CELE_R186.8 (39S ribosomal protein L33, mitochondrial), Caenorhabditis elegans

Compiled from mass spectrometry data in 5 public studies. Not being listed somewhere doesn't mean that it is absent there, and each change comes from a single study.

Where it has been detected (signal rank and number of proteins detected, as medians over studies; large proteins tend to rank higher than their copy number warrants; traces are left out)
• whole organism  no. 2100 of 4500 (2 studies, 1900 to 2300)
• whole animal  no. 2400 of 4700 (2 studies, 2000 to 2700)

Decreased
• UV-B (60 mJ/cm2, 6 h) vs mock treatment [whole L1 larvae of Caenorhabditis elegans (wild type N2)]: 1.9× (n=5)
• UV-B (60 mJ/cm2, 6 h) vs mock treatment [whole L1 larvae of Caenorhabditis elegans lin-52(n771) mutants]: 2.2× (n=5)